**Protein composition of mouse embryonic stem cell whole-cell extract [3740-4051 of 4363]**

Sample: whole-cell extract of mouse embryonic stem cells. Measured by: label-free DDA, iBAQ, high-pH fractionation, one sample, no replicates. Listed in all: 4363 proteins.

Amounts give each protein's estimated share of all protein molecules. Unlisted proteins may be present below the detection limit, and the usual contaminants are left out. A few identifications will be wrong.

3740. Ccdc25 – Coiled-coil domain-containing protein 25: 0.74 ppm
3741. F11r – Junctional adhesion molecule A: 0.74 ppm
3742. Gaa – Lysosomal alpha-glucosidase: 0.74 ppm
3743. Tjap1 – Tight junction-associated protein 1: 0.74 ppm
3744. Kifc5b – Kinesin-like protein: 0.73 ppm
3745. Nup188 – Nucleoporin NUP188: 0.73 ppm
3746. Cavin1 – Caveolae-associated protein 1: 0.73 ppm
3747. Dhx40 – Probable ATP-dependent RNA helicase DHX40: 0.73 ppm
3748. R3hcc1 – R3H and coiled-coil domain-containing protein 1: 0.73 ppm
3749. Tubgcp2 – Gamma-tubulin complex component 2: 0.73 ppm
3750. Ppm1b – Protein phosphatase 1B: 0.72 ppm
3751. Mast3 – Microtubule-associated serine/threonine-protein kinase 3: 0.72 ppm
3752. Q8C4P0 – Uncharacterized protein KIAA1958 homolog: 0.72 ppm
3753. Sfxn3 – Sideroflexin-3: 0.72 ppm
3754. Stard3 – StAR-related lipid transfer protein 3: 0.72 ppm
3755. Nmt2 – Glycylpeptide N-tetradecanoyltransferase 2: 0.72 ppm
3756. Noc3l – Nucleolar complex protein 3 homolog: 0.72 ppm
3757. Birc6 – Dual E2 ubiquitin-conjugating enzyme/E3 ubiquitin-protein ligase BIRC6: 0.72 ppm
3758. Ndc80 – Kinetochore protein NDC80 homolog: 0.72 ppm
3759. Wdr20 – WD repeat-containing protein 20: 0.72 ppm
3760. Dennd11 – DENN domain-containing protein 11: 0.71 ppm
3761. Mtx1 – Metaxin-1: 0.71 ppm
3762. Sp3 – Transcription factor Sp3: 0.7 ppm
3763. Suds3 – Sin3 histone deacetylase corepressor complex component SDS3: 0.7 ppm
3764. Tes – Testin: 0.7 ppm
3765. Ppp1r13l – RelA-associated inhibitor: 0.7 ppm
3766. Aven – Cell death regulator Aven: 0.7 ppm
3767. Smg7 – Nonsense-mediated mRNA decay factor SMG7: 0.7 ppm
3768. Mlst8 – Target of rapamycin complex subunit LST8: 0.7 ppm
3769. Fadd – FAS-associated death domain protein: 0.7 ppm
3770. Ube2f – NEDD8-conjugating enzyme UBE2F: 0.69 ppm
3771. Mettl16 – RNA N(6)-adenosine-methyltransferase METTL16: 0.69 ppm
3772. Ptov1 – Prostate tumor-overexpressed gene 1 protein homolog: 0.69 ppm
3773. Znf598 – E3 ubiquitin-protein ligase ZNF598: 0.69 ppm
3774. Ndufaf7 – Protein arginine methyltransferase NDUFAF7, mitochondrial: 0.69 ppm
3775. Stx4 – Syntaxin-4: 0.69 ppm
3776. Prr12 – Proline-rich protein 12: 0.69 ppm
3777. Cep55 – Centrosomal protein of 55 kDa: 0.69 ppm
3778. Nckipsd – NCK-interacting protein with SH3 domain: 0.69 ppm
3779. Mcf2l – Guanine nucleotide exchange factor DBS: 0.68 ppm
3780. Lefty1 – Left-right determination factor 1: 0.68 ppm
3781. Gprasp1 – G-protein coupled receptor-associated sorting protein 1: 0.68 ppm
3782. Afg2a – ATPase family gene 2 protein homolog A: 0.68 ppm
3783. Adat3 – Probable inactive tRNA-specific adenosine deaminase-like protein 3: 0.68 ppm
3784. Hsf2bp – Heat shock factor 2-binding protein: 0.68 ppm
3785. Arhgef39 – Rho guanine nucleotide exchange factor 39: 0.68 ppm
3786. Slc1a5 – Neutral amino acid transporter B(0): 0.67 ppm
3787. Vps33a – Vacuolar protein sorting-associated protein 33A: 0.67 ppm
3788. Fancg – Fanconi anemia group G protein homolog: 0.67 ppm
3789. Dnd1 – Dead end protein homolog 1: 0.67 ppm
3790. Fnbp4 – Formin-binding protein 4: 0.67 ppm
3791. Cmip – C-Maf-inducing protein: 0.67 ppm
3792. Cog5 – Conserved oligomeric Golgi complex subunit 5: 0.67 ppm
3793. Tbl1x – F-box-like/WD repeat-containing protein TBL1X: 0.67 ppm
3794. Frmd8 – FERM domain-containing protein 8: 0.67 ppm
3795. Actr8 – Actin-related protein 8: 0.67 ppm
3796. Shcbp1 – SHC SH2 domain-binding protein 1: 0.67 ppm
3797. Rcbtb2 – RCC1 and BTB domain-containing protein 2: 0.66 ppm
3798. Rlbp1 – Retinaldehyde-binding protein 1: 0.66 ppm
3799. Wdr48 – WD repeat-containing protein 48: 0.66 ppm
3800. Rmnd5b – E3 ubiquitin-protein transferase RMND5B: 0.66 ppm
3801. Myo9a – Unconventional myosin-IXa: 0.66 ppm
3802. Ipo8 – Importin-8: 0.66 ppm
3803. Slc26a2 – Sulfate transporter: 0.66 ppm
3804. Prpf39 – Pre-mRNA-processing factor 39: 0.65 ppm
3805. Resf1 – Retroelement silencing factor 1: 0.65 ppm
3806. Gse1 – Genetic suppressor element 1: 0.65 ppm
3807. Poli – DNA polymerase iota: 0.65 ppm
3808. Kifap3 – Kinesin-associated protein 3: 0.65 ppm
3809. Banp – Protein BANP: 0.65 ppm
3810. Rpl10l – Large ribosomal subunit protein uL16-like: 0.65 ppm
3811. Rad18 – E3 ubiquitin-protein ligase RAD18: 0.65 ppm
3812. Ubap1 – Ubiquitin-associated protein 1: 0.65 ppm
3813. Mecp2 – Methyl-CpG-binding protein 2: 0.64 ppm
3814. Wipf2 – WAS/WASL-interacting protein family member 2: 0.64 ppm
3815. Zdhhc6 – Palmitoyltransferase ZDHHC6: 0.64 ppm
3816. Dyrk1a – Dual specificity tyrosine-phosphorylation-regulated kinase 1A: 0.64 ppm
3817. Prpf40b – Pre-mRNA-processing factor 40 homolog B: 0.64 ppm
3818. Parg – Poly(ADP-ribose) glycohydrolase: 0.64 ppm
3819. Lcmt2 – tRNA wybutosine-synthesizing protein 4: 0.63 ppm
3820. Ecd – Protein ecdysoneless homolog: 0.63 ppm
3821. Exog – Nuclease EXOG, mitochondrial: 0.63 ppm
3822. Parp2 – Poly [ADP-ribose] polymerase 2: 0.63 ppm
3823. Sde2 – Splicing regulator SDE2: 0.63 ppm
3824. Dip2b – Disco-interacting protein 2 homolog B: 0.63 ppm
3825. Tbl1xr1 – F-box-like/WD repeat-containing protein TBL1XR1: 0.63 ppm
3826. Dhdds – Dehydrodolichyl diphosphate synthase complex subunit Dhdds: 0.62 ppm
3827. Rtf1 – RNA polymerase-associated protein RTF1 homolog: 0.62 ppm
3828. Sdc4 – Syndecan-4: 0.62 ppm
3829. Deptor – DEP domain-containing mTOR-interacting protein: 0.62 ppm
3830. Atad2 – ATPase family AAA domain-containing protein 2: 0.62 ppm
3831. Slc2a1 – Solute carrier family 2, facilitated glucose transporter member 1: 0.61 ppm
3832. Pip5k1a – Phosphatidylinositol 4-phosphate 5-kinase type-1 alpha: 0.61 ppm
3833. Zcchc3 – Zinc finger CCHC domain-containing protein 3: 0.61 ppm
3834. Pald1 – Paladin: 0.61 ppm
3835. Ltn1 – E3 ubiquitin-protein ligase listerin: 0.61 ppm
3836. Lrif1 – Ligand-dependent nuclear receptor-interacting factor 1: 0.61 ppm
3837. Gins3 – DNA replication complex GINS protein PSF3: 0.61 ppm
3838. Nmi – N-myc-interactor: 0.61 ppm
3839. Specc1 – Cytospin-B: 0.61 ppm
3840. Sepsecs – O-phosphoseryl-tRNA(Sec) selenium transferase: 0.61 ppm
3841. Arid3a – AT-rich interactive domain-containing protein 3A: 0.6 ppm
3842. 4933434E20Rik – Protein C1orf43 homolog: 0.6 ppm
3843. Supv3l1 – ATP-dependent RNA helicase SUPV3L1, mitochondrial: 0.6 ppm
3844. Mcrip2 – MAPK regulated corepressor interacting protein 2: 0.6 ppm
3845. Fryl – FRY like transcription coactivator: 0.6 ppm
3846. Pja2 – E3 ubiquitin-protein ligase Praja-2: 0.6 ppm
3847. Ptcd2 – Pentatricopeptide repeat-containing protein 2, mitochondrial: 0.6 ppm
3848. Diablo – Diablo IAP-binding mitochondrial protein: 0.6 ppm
3849. RO60 – RNA-binding protein Ro60: 0.6 ppm
3850. Gtf3c4 – General transcription factor 3C polypeptide 4: 0.59 ppm
3851. Cnep1r1 – Nuclear envelope phosphatase-regulatory subunit 1: 0.59 ppm
3852. Nfs1 – Cysteine desulfurase: 0.59 ppm
3853. Ctnnal1 – Alpha-catulin: 0.59 ppm
3854. Def8 – Differentially expressed in FDCP 8: 0.59 ppm
3855. Poglut1 – Protein O-glucosyltransferase 1: 0.59 ppm
3856. Kank2 – KN motif and ankyrin repeat domain-containing protein 2: 0.58 ppm
3857. Tent4b – Terminal nucleotidyltransferase 4B: 0.58 ppm
3858. Wee1 – Wee1-like protein kinase: 0.58 ppm
3859. Glcci1 – Glucocorticoid-induced transcript 1 protein: 0.58 ppm
3860. Rad51 – DNA repair protein RAD51 homolog 1: 0.58 ppm
3861. Rsf1 – Remodeling and spacing factor 1: 0.58 ppm
3862. Ptpn1 – Tyrosine-protein phosphatase non-receptor type 1: 0.58 ppm
3863. Plec – Plectin: 0.58 ppm
3864. Dcaf8 – DDB1- and CUL4-associated factor 8: 0.58 ppm
3865. Zfp105 – Zinc finger protein 105: 0.57 ppm
3866. Zfp985 – Zinc finger protein 985: 0.57 ppm
3867. Gzf1 – GDNF-inducible zinc finger protein 1: 0.57 ppm
3868. Tyw3 – tRNA wybutosine-synthesizing protein 3 homolog: 0.57 ppm
3869. Ap3d1 – AP-3 complex subunit delta-1: 0.57 ppm
3870. Cep43 – Centrosomal protein 43: 0.57 ppm
3871. Cd2ap – CD2-associated protein: 0.57 ppm
3872. Glg1 – Golgi apparatus protein 1: 0.57 ppm
3873. Smg8 – Nonsense-mediated mRNA decay factor SMG8: 0.57 ppm
3874. Znf655 – Zinc finger protein 655: 0.56 ppm
3875. Six5 – Homeobox protein SIX5: 0.56 ppm
3876. Mib1 – E3 ubiquitin-protein ligase MIB1: 0.56 ppm
3877. Carmil1 – F-actin-uncapping protein LRRC16A: 0.56 ppm
3878. Mtmr7 – Phosphatidylinositol-3-phosphate phosphatase MTMR7: 0.56 ppm
3879. Stk3 – Serine/threonine-protein kinase 3: 0.56 ppm
3880. Lin54 – Protein lin-54 homolog: 0.56 ppm
3881. Tti1 – TELO2-interacting protein 1 homolog: 0.56 ppm
3882. Pals2 – Protein PALS2: 0.55 ppm
3883. Rufy2 – RUN and FYVE domain-containing protein 2: 0.55 ppm
3884. Sap130 – Histone deacetylase complex subunit SAP130: 0.55 ppm
3885. Dctn1 – Dynactin subunit 1: 0.55 ppm
3886. Tagln3 – Transgelin-3: 0.54 ppm
3887. Spast – Spastin: 0.54 ppm
3888. Stk35 – Serine/threonine-protein kinase 35: 0.54 ppm
3889. Ncaph2 – Condensin-2 complex subunit H2: 0.54 ppm
3890. Mesd – LRP chaperone MESD: 0.54 ppm
3891. Tbcd – Tubulin-specific chaperone D: 0.54 ppm
3892. Otud6a – OTU domain-containing protein 6A: 0.53 ppm
3893. Mark3 – MAP/microtubule affinity-regulating kinase 3: 0.53 ppm
3894. Tdh – L-threonine 3-dehydrogenase, mitochondrial: 0.53 ppm
3895. Ciz1 – CDKN1A interacting zinc finger protein 1: 0.53 ppm
3896. Sh2b3 – SH2B adapter protein 3: 0.53 ppm
3897. Abhd17b – Alpha/beta hydrolase domain-containing protein 17B: 0.53 ppm
3898. Map2k2 – Dual specificity mitogen-activated protein kinase kinase 2: 0.53 ppm
3899. Slc39a4 – Zinc transporter ZIP4: 0.53 ppm
3900. Trim33 – E3 ubiquitin-protein ligase TRIM33: 0.53 ppm
3901. Dnajb14 – DnaJ homolog subfamily B member 14: 0.52 ppm
3902. Cdk5rap1 – Mitochondrial tRNA methylthiotransferase CDK5RAP1: 0.52 ppm
3903. Foxk2 – Forkhead box protein K2: 0.52 ppm
3904. Fdxr – NADPH:adrenodoxin oxidoreductase, mitochondrial: 0.52 ppm
3905. Cpne3 – Copine-3: 0.51 ppm
3906. Mettl3 – N(6)-adenosine-methyltransferase catalytic subunit METTL3: 0.51 ppm
3907. Rnf20 – E3 ubiquitin-protein ligase BRE1A: 0.51 ppm
3908. Gclc – Glutamate--cysteine ligase catalytic subunit: 0.51 ppm
3909. Herpud1 – Homocysteine-responsive endoplasmic reticulum-resident ubiquitin-like domain member 1 protein: 0.51 ppm
3910. Ndc1 – Nucleoporin NDC1: 0.51 ppm
3911. Kansl3 – KAT8 regulatory NSL complex subunit 3: 0.51 ppm
3912. Epha4 – Ephrin type-A receptor 4: 0.51 ppm
3913. Ddx4 – ATP-dependent RNA helicase DDX4: 0.51 ppm
3914. Gorab – RAB6-interacting golgin: 0.51 ppm
3915. Zmym5 – Zinc finger MYM-type protein 5: 0.51 ppm
3916. Dock9 – Dedicator of cytokinesis protein 9: 0.51 ppm
3917. Igfbp2 – Insulin-like growth factor-binding protein 2: 0.51 ppm
3918. Rasgrp2 – RAS guanyl-releasing protein 2: 0.5 ppm
3919. B4galt1 – Beta-1,4-galactosyltransferase 1: 0.5 ppm
3920. Fignl1 – Fidgetin-like protein 1: 0.5 ppm
3921. Zc3h13 – Zinc finger CCCH domain-containing protein 13: 0.5 ppm
3922. Gm10324: 0.5 ppm
3923. Ggh – Gamma-glutamyl hydrolase: 0.5 ppm
3924. Traf4 – TNF receptor-associated factor 4: 0.49 ppm
3925. Gstt3 – Glutathione S-transferase theta-3: 0.49 ppm
3926. Ppig – Peptidyl-prolyl cis-trans isomerase G: 0.49 ppm
3927. Patl1 – Protein PAT1 homolog 1: 0.49 ppm
3928. Taf4 – TATA-box binding protein associated factor 4: 0.49 ppm
3929. Mios – GATOR2 complex protein MIOS: 0.49 ppm
3930. Upf2 – Regulator of nonsense transcripts 2: 0.49 ppm
3931. N4bp2 – NEDD4-binding protein 2-like 2: 0.49 ppm
3932. Lemd2 – LEM domain-containing protein 2: 0.49 ppm
3933. Txndc5 – Thioredoxin domain-containing protein 5: 0.49 ppm
3934. Steap1 – STEAP1 protein: 0.49 ppm
3935. Nbeal2 – Neurobeachin-like protein 2: 0.48 ppm
3936. Timeless – Protein timeless homolog: 0.48 ppm
3937. Cdyl – Chromodomain Y-like protein: 0.48 ppm
3938. Traf3ip1 – TRAF3-interacting protein 1: 0.48 ppm
3939. Tars3 – Threonine--tRNA ligase 2, cytoplasmic: 0.48 ppm
3940. Osbpl11 – Oxysterol-binding protein-related protein 11: 0.48 ppm
3941. Mtif2 – Translation initiation factor IF-2, mitochondrial: 0.48 ppm
3942. Timm29 – Mitochondrial import inner membrane translocase subunit Tim29: 0.48 ppm
3943. Acsl4 – Long-chain-fatty-acid--CoA ligase 4: 0.47 ppm
3944. Lancl2 – LanC-like protein 2: 0.47 ppm
3945. Git1 – ARF GTPase-activating protein GIT1: 0.47 ppm
3946. Sirt7 – NAD-dependent protein deacetylase sirtuin-7: 0.47 ppm
3947. Rmi1 – RecQ-mediated genome instability protein 1: 0.47 ppm
3948. Golga2 – Golgin subfamily A member 2: 0.47 ppm
3949. Cenpf – Centromere protein F: 0.47 ppm
3950. Hars2 – Histidine--tRNA ligase, mitochondrial: 0.47 ppm
3951. Med12 – Mediator of RNA polymerase II transcription subunit 12: 0.47 ppm
3952. Tmx3 – Protein disulfide-isomerase TMX3: 0.46 ppm
3953. Tfap2c – Transcription factor AP-2, gamma: 0.46 ppm
3954. Lactb – Serine beta-lactamase-like protein LACTB, mitochondrial: 0.46 ppm
3955. Ubr2 – E3 ubiquitin-protein ligase UBR2: 0.46 ppm
3956. Rnf168 – E3 ubiquitin-protein ligase RNF168: 0.46 ppm
3957. Ttll4 – Tubulin monoglutamylase TTLL4: 0.46 ppm
3958. Ddx43 – RNA helicase: 0.46 ppm
3959. Snta1 – Alpha-1-syntrophin: 0.45 ppm
3960. Pygb – Glycogen phosphorylase, brain form: 0.45 ppm
3961. Ell3 – RNA polymerase II elongation factor ELL3: 0.45 ppm
3962. Ppox – Protoporphyrinogen oxidase: 0.44 ppm
3963. Septin6 – Septin-6: 0.44 ppm
3964. Htt – Huntingtin: 0.44 ppm
3965. Srcap – Snf2-related CREBBP activator protein: 0.44 ppm
3966. Morc2a – ATPase MORC2A: 0.44 ppm
3967. Fcsk – L-fucose kinase: 0.44 ppm
3968. Rhot2 – Mitochondrial Rho GTPase 2: 0.44 ppm
3969. Trmt10a – tRNA methyltransferase 10 homolog A: 0.44 ppm
3970. Slc4a1ap – Solute carrier family 4 (anion exchanger), member 1, adaptor protein: 0.44 ppm
3971. Anxa5 – Annexin A5: 0.43 ppm
3972. Mcrs1 – Microspherule protein 1: 0.43 ppm
3973. Ccdc9 – Coiled-coil domain containing 9: 0.43 ppm
3974. Capn1 – Calpain-1 catalytic subunit: 0.43 ppm
3975. Cep57l1 – Centrosomal protein CEP57L1: 0.43 ppm
3976. Helz – Probable helicase with zinc finger domain: 0.43 ppm
3977. Tmem131 – Transmembrane protein 131: 0.43 ppm
3978. Chfr – E3 ubiquitin-protein ligase CHFR: 0.43 ppm
3979. Setx – Probable helicase senataxin: 0.42 ppm
3980. Clptm1 – Putative lipid scramblase CLPTM1: 0.42 ppm
3981. Nhsl3 – NHS-like protein 3: 0.42 ppm
3982. Ift81 – Intraflagellar transport protein 81 homolog: 0.42 ppm
3983. Pgm1 – Phosphoglucomutase-1: 0.42 ppm
3984. Zmynd8 – Zinc finger, MYND-type containing 8: 0.41 ppm
3985. Mri1 – Methylthioribose-1-phosphate isomerase: 0.41 ppm
3986. Washc4 – WASH complex subunit 4: 0.41 ppm
3987. Sec24b – SEC24 homolog B, COPII coat complex component: 0.41 ppm
3988. Chd2 – Chromodomain-helicase-DNA-binding protein 2: 0.41 ppm
3989. Exoc1 – Exocyst complex component 1: 0.41 ppm
3990. Capn2 – Calpain-2 catalytic subunit: 0.41 ppm
3991. Rpgr – X-linked retinitis pigmentosa GTPase regulator: 0.41 ppm
3992. Scrib – Protein scribble homolog: 0.41 ppm
3993. Dnaja3 – DnaJ homolog subfamily A member 3, mitochondrial: 0.4 ppm
3994. Akt1 – RAC-alpha serine/threonine-protein kinase: 0.4 ppm
3995. Q3TTL0 – Uncharacterized protein C3orf38 homolog: 0.4 ppm
3996. Rbm6 – RNA binding motif protein 6: 0.4 ppm
3997. Nsd1 – Histone-lysine N-methyltransferase, H3 lysine-36 specific: 0.4 ppm
3998. Heatr5a – HEAT repeat-containing protein 5A: 0.4 ppm
3999. Prdm2 – PR domain zinc finger protein 2: 0.4 ppm
4000. Lims1 – LIM and senescent cell antigen-like-containing domain protein: 0.4 ppm
4001. Gm4779 – Predicted gene 4779: 0.4 ppm
4002. Mon2 – Protein MON2 homolog: 0.4 ppm
4003. Dgka – Diacylglycerol kinase alpha: 0.4 ppm
4004. Smarcd2 – SWI/SNF-related matrix-associated actin-dependent regulator of chromatin subfamily D member 2: 0.39 ppm
4005. Mepce – 7SK snRNA methylphosphate capping enzyme: 0.39 ppm
4006. Mrpl4 – Large ribosomal subunit protein uL4m: 0.39 ppm
4007. Chek2 – Serine/threonine-protein kinase Chk2: 0.39 ppm
4008. Vrk1 – Serine/threonine-protein kinase VRK1: 0.39 ppm
4009. Ckap2l – Cytoskeleton-associated protein 2-like: 0.39 ppm
4010. Kdm5b – Lysine-specific demethylase 5B: 0.38 ppm
4011. Poglut2 – Protein O-glucosyltransferase 2: 0.38 ppm
4012. Gpkow – G-patch domain and KOW motifs-containing protein: 0.38 ppm
4013. Guf1 – Translation factor Guf1, mitochondrial: 0.38 ppm
4014. Chlsn – Cholesin: 0.38 ppm
4015. Cep131 – Centrosomal protein of 131 kDa: 0.38 ppm
4016. Ccdc14 – Coiled-coil domain-containing protein 14: 0.38 ppm
4017. Spag5 – Sperm-associated antigen 5: 0.38 ppm
4018. Pi4k2a – Phosphatidylinositol 4-kinase type 2-alpha: 0.37 ppm
4019. Pkp4 – Plakophilin-4: 0.37 ppm
4020. Brip1 – Fanconi anemia group J protein homolog: 0.37 ppm
4021. Gnaq – Guanine nucleotide-binding protein G(q) subunit alpha: 0.37 ppm
4022. Rbl1 – Retinoblastoma-like protein 1: 0.37 ppm
4023. Rps6ka5 – Ribosomal protein S6 kinase alpha-5: 0.37 ppm
4024. Tmem214 – Transmembrane protein 214: 0.37 ppm
4025. Stag2 – Cohesin subunit SA-2: 0.37 ppm
4026. Ripk1 – Receptor-interacting serine/threonine-protein kinase 1: 0.37 ppm
4027. Unc119 – Protein unc-119 homolog A: 0.36 ppm
4028. Stt3b – Dolichyl-diphosphooligosaccharide--protein glycosyltransferase subunit STT3B: 0.36 ppm
4029. Mark2 – Serine/threonine-protein kinase MARK2: 0.36 ppm
4030. Opa1 – Dynamin-like GTPase OPA1, mitochondrial: 0.36 ppm
4031. Orc1 – Origin recognition complex subunit 1: 0.36 ppm
4032. Stag1 – Cohesin subunit SA: 0.36 ppm
4033. Mideas – Mitotic deacetylase associated SANT domain protein: 0.36 ppm
4034. Pfkfb2 – 6-phosphofructo-2-kinase/fructose-2,6-bisphosphatase 2: 0.36 ppm
4035. Anks1a – Ankyrin repeat and SAM domain-containing protein 1A: 0.36 ppm
4036. Rad54b – DNA repair and recombination protein RAD54B: 0.35 ppm
4037. Terf2 – Telomeric repeat-binding factor 2: 0.35 ppm
4038. Tuba3a – Tubulin alpha-3 chain: 0.35 ppm
4039. Dock5 – Dedicator of cytokinesis protein 5: 0.35 ppm
4040. Gm28043 – E3 ubiquitin-protein ligase RNF8: 0.35 ppm
4041. Orc4 – Origin recognition complex subunit 4: 0.35 ppm
4042. Paf1 – RNA polymerase II-associated factor 1 homolog: 0.35 ppm
4043. Napepld – N-acyl-phosphatidylethanolamine-hydrolyzing phospholipase D: 0.34 ppm
4044. Rab9a – Ras-related protein Rab-9A: 0.34 ppm
4045. Por – NADPH--cytochrome P450 reductase: 0.34 ppm
4046. Keap1 – Kelch-like ECH-associated protein 1: 0.34 ppm
4047. E2f7 – Transcription factor E2F7: 0.34 ppm
4048. Zfyve16 – Zinc finger FYVE domain-containing protein 16: 0.34 ppm
4049. Kbtbd6 – Kelch repeat and BTB (POZ) domain containing 6: 0.34 ppm
4050. Jmjd7 – Bifunctional peptidase and (3S)-lysyl hydroxylase Jmjd7: 0.34 ppm
4051. Ncoa2 – Nuclear receptor coactivator 2: 0.34 ppm